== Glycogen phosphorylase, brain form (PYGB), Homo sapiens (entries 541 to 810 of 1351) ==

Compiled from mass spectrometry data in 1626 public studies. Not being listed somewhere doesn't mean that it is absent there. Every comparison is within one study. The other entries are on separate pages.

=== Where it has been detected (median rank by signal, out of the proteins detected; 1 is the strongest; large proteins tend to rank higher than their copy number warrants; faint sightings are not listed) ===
LNCaP cells  #720 of 5000 (8 studies, middle half 340 to 820)
kidney  #580 of 3200 (7 studies, 240 to 750)
liver  #700 of 4700 (21 studies, middle half 500 to 1000)
monocyte-derived mature dendritic cells  #640 of 3900 (1 study)
CuFi-5 cells  #620 of 3700 (1 study)
teratoma  #600 of 3400 (1 study)
induced hepatocytes  #790 of 5900 (1 study)
triple-negative breast cancer cells  #500 of 2300 (1 study)
fibroblastic foci  #470 of 2000 (2 studies, 260 to 670)
HGEK-16 gingival keratinocytes (Homo sapiens with Aggregatibacter aphrophilus)  #600 of 3300 (1 study)
HFF-1 cells  #720 of 4700 (4 studies, 410 to 810)
MDA-MB-415 cells  #670 of 4000 (1 study)
C3A cells  #620 of 3400 (1 study)
pheochromocytoma cells  #640 of 3600 (1 study)
H1792 cells  #580 of 2900 (1 study)
exocrine pancreas parenchyma  #530 of 2500 (1 study)
thyroid  #470 of 1900 (2 studies, 460 to 480)
mature monocyte-derived dendritic cells  #660 of 3800 (1 study)
Capan-2 cells  #530 of 2400 (3 studies, 370 to 630)
vertebra bone marrow  #800 of 5400 (1 study)
TEX cells  #900 of 6800 (1 study)
lymph node perfusate  #420 of 1500 (1 study)
DAOY cells  #840 of 5900 (2 studies, 790 to 890)
alveoli  #410 of 1400 (1 study)
SK-N-SH cells (Homo sapiens with Severe acute respiratory syndrome coronavirus 2)  #750 of 4600 (1 study)
telencephalic organoids  #850 of 5900 (1 study)
THP-1 macrophages  #700 of 4000 (10 studies, middle half 410 to 830)
OV81.2 cells  #940 of 7200 (1 study)
Huh7 cells (Homo sapiens with Severe acute respiratory syndrome coronavirus 2)  #850 of 5900 (2 studies, 590 to 1100)
frontal lobe  #600 of 3000 (1 study)
monocyte-derived dendritic cells  #520 of 2100 (1 study)
A1847 cells  #750 of 4400 (1 study)
Caki-1 cells  #530 of 2200 (3 studies, 370 to 680)
tear fluid  #590 of 2700 (6 studies, 190 to 690)
pelvis bone marrow  #850 of 5500 (1 study)
medial ganglionic eminence  #320 of 760 (1 study)
LUHMES cells  #790 of 4700 (2 studies, 640 to 940)
inner annulus fibrosus  #360 of 970 (1 study)
HGEK-16 gingival keratinocytes  #640 of 3100 (1 study)
SK-HEP-1 cells  #700 of 3600 (1 study)
ME-1 cells  #880 of 5800 (1 study)
HMy2.C1R cells  #1000 of 7700 (1 study)
T47D cells  #760 of 4300 (8 studies, middle half 430 to 900)
NIH:OVCAR-3 cells  #820 of 4900 (1 study)
DU145 cells  #920 of 6200 (2 studies, 700 to 1100)
LN-18 cells  #560 of 2300 (1 study)
kidney tubules  #830 of 5000 (1 study)
striatum  #340 of 840 (1 study)
HK-2 cells (Homo sapiens with Severe acute respiratory syndrome coronavirus 2)  #780 of 4300 (1 study)
induced regulatory T cells  #700 of 3500 (1 study)
AML blasts  #900 of 5800 (2 studies, 570 to 1200)
neural progenitor cells  #900 of 5700 (5 studies, 190 to 940)
synovial fibroblasts  #750 of 4100 (2 studies, 180 to 1300)
Huh1 cells  #910 of 5900 (2 studies, 430 to 1400)
fibroblasts (Homo sapiens with Human betaherpesvirus 5)  #980 of 6900 (1 study)
H1944 cells  #610 of 2700 (1 study)
CaOV3 cells  #840 of 5000 (1 study)
intrahepatic cholangiocarcinoma cell lines  #610 of 2700 (1 study)
Caco-2 cells (Homo sapiens with Severe acute respiratory syndrome coronavirus 2)  #850 of 5100 (4 studies, 560 to 1000)
NCI-H929 cells  #1100 of 8500 (1 study)
AC16 cells  #960 of 6500 (2 studies, 940 to 990)
outer annulus fibrosus  #470 of 1500 (1 study)
myotubes  #600 of 2500 (3 studies, 310 to 910)
saliva  #300 of 640 (4 studies, 170 to 460)
293T cells (Homo sapiens with Severe acute respiratory syndrome coronavirus 2)  #1000 of 7600 (1 study)
Huh7 xenograft tumor (Homo sapiens with Mus musculus)  #800 of 4400 (1 study)
H9 embryonic stem cells  #820 of 4600 (1 study)
HMEC-1 cells  #700 of 3300 (1 study)
ES-2 cells  #850 of 4800 (1 study)
pancreatic ductal adenocarcinoma cells  #460 of 1400 (1 study)
Huh7 cells  #1000 of 7200 (11 studies, middle half 710 to 1200)
U2OS cells  #890 of 5200 (18 studies, middle half 640 to 1200)
upper respiratory tract swabs (Homo sapiens with Severe acute respiratory syndrome coronavirus 2)  #430 of 1200 (1 study)
T-ALL cells  #1100 of 7500 (1 study)
MNT-1 cells  #940 of 5800 (2 studies, 730 to 1100)
brain organoids (Homo sapiens with Oropouche virus)  #900 of 5200 (1 study)
mature scar  #470 of 1400 (1 study)
hTERT-BJ-5ta fibroblasts  #600 of 2300 (1 study)
HAP1 cells  #1000 of 7000 (10 studies, middle half 980 to 1400)
NP/inner annulus fibrosus  #390 of 990 (1 study)
umbilical cord blood  #580 of 2200 (1 study)
SK-N-BE(2) cells  #1000 of 6600 (2 studies, 490 to 1500)
KBM-7 cells  #1100 of 7500 (1 study)
HGEK-16 gingival keratinocytes (Homo sapiens with Aggregatibacter aphrophilus with Aggregatibacter actinomycetemcomitans)  #730 of 3300 (1 study)
MDA-MB-435 cells  #570 of 2000 (1 study)
adipose tissue mast cells  #700 of 3000 (1 study)
Merkel cell carcinoma xenograft tumor (Homo sapiens with Mus musculus)  #1300 of 11000 (1 study)
lymphoma cell lines  #1200 of 9100 (1 study)
OPM-2 cells  #1200 of 8100 (1 study)
CD34+ hematopoietic stem/progenitor cells  #1100 of 7000 (1 study)
iPSC-derived midbrain dopaminergic neurons  #1100 of 6800 (2 studies, 980 to 1200)
colon cancer cells  #1000 of 6100 (1 study)
skin mast cells  #700 of 2900 (1 study)
2-cell embryo  #1000 of 6100 (1 study)
MO3.13 cells  #580 of 2000 (3 studies, 280 to 1000)
intervertebral disc  #490 of 1400 (1 study)
skin-derived mast cells  #840 of 4100 (1 study)
exocrine pancreas  #1000 of 5800 (2 studies, 990 to 1000)
vitreous humor  #310 of 540 (1 study)
jejunal enteroids  #1100 of 6700 (1 study)
placenta  #530 of 1600 (1 study)
CD8+ T cells  #680 of 2600 (3 studies, 420 to 740)
germinal vesicle oocytes  #1000 of 6000 (1 study)
U1 cells (Homo sapiens with Human immunodeficiency virus 1)  #1100 of 6400 (1 study)
Ramos cells  #1000 of 5500 (4 studies, 770 to 1300)
skeletal muscle fibers  #550 of 1700 (4 studies, 240 to 1200)
iPSC-derived macrophages  #900 of 4500 (4 studies, 540 to 1300)
PANC-1 and stellate cell co-culture  #630 of 2200 (1 study)
umbilical vein endothelial cells  #870 of 4100 (6 studies, 600 to 1100)
NLF cells  #810 of 3600 (1 study)
induced pluripotent stem cells  #1100 of 7000 (20 studies, middle half 850 to 1300)
293T cells  #990 of 5400 (2 studies, 940 to 1000)
tonsil  #820 of 3600 (2 studies, 300 to 1300)
mature monocyte-derived dendritic cells (Homo sapiens with human herpesvirus 1)  #840 of 3800 (1 study)
trophoblast stem cells  #990 of 5200 (2 studies, 340 to 1600)
lung alveoli  #560 of 1700 (1 study)
hepatocyte spheroids  #780 of 3200 (3 studies, 730 to 1200)
diffuse intrinsic pontine glioma cells  #700 of 2600 (1 study)
thrombus  #580 of 1800 (2 studies, 310 to 850)
differentiated neurons  #780 of 3200 (1 study)
Caco-2 cells  #970 of 4900 (6 studies, 550 to 2100)
3D bone model  #810 of 3300 (1 study)
mature monocyte-derived dendritic cells (Homo sapiens with human herpesvirus 2)  #870 of 3800 (1 study)
monocyte-derived mature dendritic cells (Homo sapiens with Human alphaherpesvirus 1)  #880 of 3900 (1 study)
KYSE-270 cells  #1300 of 8300 (1 study)
iPSC-derived midbrain progenitor cells  #1200 of 6700 (1 study)
intervertebral disc (Homo sapiens with Mycobacterium tuberculosis)  #520 of 1400 (1 study)
Huh7 cells (Homo sapiens with MERS coronavirus)  #1200 of 6900 (1 study)
HFE cells  #580 of 1700 (1 study)
neural stem cell spheroids  #730 of 2600 (1 study)
HFF-1 cells (Homo sapiens with Monkeypox virus)  #780 of 3000 (1 study)
adipose-derived stem cells  #790 of 3100 (1 study)
esophagus  #750 of 2800 (6 studies, 160 to 1400)
hepatocytes  #850 of 3500 (7 studies, 700 to 1400)
HK-2 cells  #980 of 4600 (2 studies, 900 to 1000)
pancreatic stroma  #640 of 2000 (1 study)
endothelial colony forming cells  #1300 of 8300 (1 study)
monocytes (Homo sapiens with Zika virus)  #780 of 2800 (1 study)
seminal plasma  #410 of 780 (1 study)
proximal tubular epithelial cells  #1200 of 6400 (1 study)
neural stem cells  #1300 of 8400 (2 studies, 1100 to 1600)
HEK293 Flp-In cells  #1300 of 8400 (1 study)
bronchoalveolar lavage fluid  #630 of 1800 (3 studies, 630 to 720)
iPSC-derived skeletal muscle cells  #500 of 1200 (1 study)
gastric tumor tissue  #570 of 1500 (1 study)
uterine fluid  #730 of 2400 (1 study)
A431/CCKBR cells  #890 of 3500 (1 study)
melanoma tumor  #780 of 2700 (1 study)
glomeruli  #600 of 1600 (3 studies, 310 to 730)
CD4+ T cells  #1300 of 7700 (3 studies, 550 to 3700)
dermal interstitial fluid  #540 of 1300 (1 study)
semen  #540 of 1300 (2 studies, 500 to 580)
T-REx-293 cells  #1300 of 7100 (2 studies, 830 to 1700)
WPMY-1 cells  #840 of 3100 (1 study)
Flp-In 293 cells  #1300 of 7700 (1 study)
lung airway cells  #590 of 1500 (1 study)
breast cell lines  #740 of 2300 (1 study)
SU-DIPGXIII cells  #780 of 2600 (1 study)
monocyte-derived macrophages  #960 of 3900 (10 studies, middle half 580 to 1200)
HEK293T cells (Homo sapiens with Severe acute respiratory syndrome coronavirus 2)  #1100 of 5200 (1 study)
SU.86.86 cells  #1400 of 7900 (1 study)
JeKo-1 cells  #1200 of 5500 (1 study)
ileum  #930 of 3500 (1 study)
HCC38 cells  #480 of 960 (1 study)
tear fluid and conjunctival cells  #520 of 1100 (1 study)
iPS cells  #910 of 3400 (5 studies, 830 to 1200)
prostate cancer cells  #1300 of 7100 (3 studies, 350 to 1900)
NT2 cells  #1200 of 6100 (2 studies, 1100 to 1400)
THP-1 cells  #1100 of 4800 (17 studies, middle half 860 to 1700)
MOLM-13 cells  #1100 of 4800 (4 studies, 1000 to 2600)
aortic valve  #990 of 3800 (1 study)
HSMM-C3 cells  #1000 of 4100 (1 study)
terminal ileum  #630 of 1500 (1 study)
microglia  #1400 of 7200 (1 study)
skull  #1000 of 4200 (2 studies, 820 to 1300)
UT-7 cells  #1200 of 5900 (1 study)
THP-1 cells (Homo sapiens with Semliki Forest virus)  #1100 of 4900 (1 study)
intermediate monocytes  #1000 of 4100 (1 study)
head and neck squamous cell carcinoma tumor  #1600 of 9200 (1 study)
SK-N-SH cells (Homo sapiens with West Nile virus)  #930 of 3200 (1 study)
RH36 cells  #1100 of 4300 (1 study)
LP-1 cells  #1500 of 8100 (1 study)
circulating osteoprogenitor cells  #880 of 2900 (1 study)
pelvis  #1200 of 5400 (1 study)
stem cell-derived islets  #1100 of 4700 (1 study)
activated CD4+ T cells  #980 of 3400 (1 study)
SK-N-SH cells (Homo sapiens with Japanese encephalitis virus)  #940 of 3200 (1 study)
HEK293 cells  #1200 of 5500 (45 studies, middle half 1000 to 1900)
ERα-CALUX cells  #1100 of 4700 (1 study)
nucleus pulposus  #480 of 830 (1 study)
chronic lymphocytic leukemia cells  #1000 of 3800 (3 studies, 480 to 1100)
epiretinal membrane  #570 of 1200 (1 study)
SK-N-SH cells  #970 of 3300 (1 study)
peripheral blood leukemia cells  #1300 of 5600 (3 studies, 1100 to 1800)
embryonic stem cells  #1400 of 7100 (6 studies, 730 to 1900)
N/TERT-1 keratinocytes  #1400 of 6900 (1 study)
iPSC-derived podocytes  #990 of 3400 (1 study)
HLE-B3 cells  #1200 of 4600 (1 study)
HEK293T cells  #1300 of 5400 (43 studies, middle half 900 to 1500)
U937 cells  #1200 of 5400 (6 studies, 910 to 1300)
AC16 cells (Homo sapiens with Severe acute respiratory syndrome coronavirus 2)  #1100 of 4400 (1 study)
DLD-1 cells  #1100 of 4200 (8 studies, middle half 840 to 1400)
kidney organoids  #1100 of 3800 (2 studies, 1000 to 1100)
BE(2)-C cells  #1300 of 5400 (2 studies, 1100 to 1400)
OECM-1 cells  #1400 of 6700 (1 study)
NB4 cells  #1200 of 4900 (2 studies, 940 to 1500)
SiHa cells  #650 of 1400 (1 study)
Jurkat cells  #1400 of 6200 (17 studies, middle half 1200 to 1500)
KURAMOCHI cells  #1200 of 5100 (1 study)
spleen  #980 of 3200 (1 study)
ileal surface epithelium  #560 of 1100 (1 study)
ventricular zone  #880 of 2600 (1 study)
tubulointerstitium  #620 of 1300 (1 study)
OCI cells  #930 of 2900 (1 study)
pluripotent stem cells  #1300 of 5600 (1 study)
IMR-32 cells  #980 of 3200 (1 study)
THP-1 cells (Homo sapiens with Mycobacterium marinum)  #960 of 3100 (1 study)
B-ALL cells  #750 of 1800 (1 study)
tumor-associated macrophages  #1200 of 4700 (2 studies, 710 to 1700)
IGROV1 cells  #1300 of 5200 (1 study)
blood neutrophils  #1100 of 3900 (8 studies, middle half 450 to 1500)
A2780 cells  #1500 of 7300 (3 studies, 470 to 2600)
saliva (microbial community with Homo sapiens)  #590 of 1100 (1 study)
KG-1a cells  #1400 of 6000 (1 study)
esophageal epithelium  #890 of 2500 (1 study)
BLM cells  #1600 of 7700 (1 study)
H226 cells  #1000 of 3100 (1 study)
MV4-11 cells  #1400 of 6300 (6 studies, 570 to 2500)
vertebra  #1400 of 5700 (1 study)
lymphoblastoid cells  #1100 of 3600 (2 studies, 830 to 1400)
HMC3 cells  #1600 of 8100 (2 studies, 180 to 3100)
BEAS-2B cells  #1300 of 5100 (2 studies, 800 to 1800)
PL-21 cells  #1400 of 5700 (1 study)
naive B cells  #1100 of 3300 (2 studies, 870 to 1200)
intestine  #940 of 2600 (1 study)
monocyte-derived mature dendritic cells (Homo sapiens with Human alphaherpesvirus 2)  #1200 of 3900 (1 study)
prostate tumor orthograft (Homo sapiens with Mus musculus)  #1000 of 3000 (1 study)
peripheral blood leukocytes  #1200 of 4100 (1 study)
SeAx cells  #1100 of 3500 (1 study)
differentiated SH-SY5Y cells  #680 of 1300 (1 study)
EOL-1 cells  #1400 of 5900 (1 study)
sonicate fluid  #990 of 2700 (1 study)
amnion  #870 of 2100 (1 study)
RPMI-8226 cells  #1500 of 6200 (2 studies, 1400 to 1600)
monocytes  #1000 of 2900 (4 studies, 700 to 1500)
skeletal muscle organoids  #580 of 920 (1 study)
SK-N-BE(2)-C cells  #1300 of 4700 (1 study)
RS4;11 cells  #1500 of 5800 (1 study)
brainstem organoids  #1100 of 3000 (1 study)
HepaRG cells  #910 of 2200 (3 studies, 400 to 960)
HL-60 cells  #1400 of 5500 (4 studies, 720 to 2000)
skin dermal-epidermal junction  #590 of 920 (1 study)
QBI-293 cells  #1600 of 7000 (1 study)
CD8+ T cell clones  #1100 of 2800 (1 study)
SEM cells  #1800 of 8100 (1 study)
neutrophils  #1100 of 3100 (4 studies, 660 to 1100)
CD8+ CAR-T cells  #1600 of 6400 (1 study)
C-33 A cells  #740 of 1400 (1 study)
iPSC-derived cardiomyocyte differentiation culture  #1300 of 4400 (1 study)
KG-1 cells  #1600 of 6000 (1 study)
bone marrow plasma cells  #1300 of 3900 (1 study)
HD-MB03 cells  #1300 of 4300 (2 studies, 1200 to 1500)
stratum corneum  #1200 of 3500 (1 study)
sputum  #970 of 2200 (2 studies, 610 to 1300)
endometrial organoids  #680 of 1100 (1 study)
B cells  #1100 of 2900 (3 studies, 580 to 1400)
jejunal mucosa  #1700 of 6400 (1 study)
leukemic stem/progenitor cells  #1900 of 7800 (1 study)
bile  #960 of 2000 (2 studies, 590 to 1300)
AMO-1 cells  #1500 of 5300 (1 study)